Ap4m1 – AP-4 complex subunit mu-1 in Rattus norvegicus

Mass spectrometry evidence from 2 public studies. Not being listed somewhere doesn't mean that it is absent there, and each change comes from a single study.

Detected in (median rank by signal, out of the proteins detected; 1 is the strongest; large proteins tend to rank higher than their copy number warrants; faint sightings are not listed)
* INS-1E cells [#5600 of 10000 (1 study)]

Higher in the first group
* ATG5 knockout vs wild type [rat PC12 cells (total cell lysate)]: 1.5-fold (n=3)

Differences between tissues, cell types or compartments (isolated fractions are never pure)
* membrane fraction vs total lysate [Rattus norvegicus INS-1E cells]: 2.7-fold lower (n=3)